# VIT_13s0067g02450, Uroporphyrinogen decarboxylase, Vitis vinifera

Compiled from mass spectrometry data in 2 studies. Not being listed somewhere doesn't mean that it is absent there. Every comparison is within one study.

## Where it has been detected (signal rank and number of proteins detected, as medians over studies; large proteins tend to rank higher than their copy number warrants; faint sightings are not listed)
young leaf (Vitis vinifera with Grapevine red blotch virus) — rank 230 of 2400 (1 study)
young leaf — rank 280 of 2400 (1 study)
leaf — rank 550 of 2900 (1 study)
leaf (Vitis vinifera with Grapevine red blotch virus) — rank 570 of 3000 (1 study)
leaf petiole (Vitis vinifera with Grapevine red blotch virus) — rank 2100 of 4000 (1 study)
leaf petiole — rank 2400 of 3900 (1 study)

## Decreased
veraison vs pre-veraison [berry mesocarp of Niagara Rosada grapevine]: quantified only in Pre-veraison (n=3)
post-veraison vs pre-veraison [berry mesocarp of Niagara Rosada grapevine]: quantified only in Pre-veraison (n=3)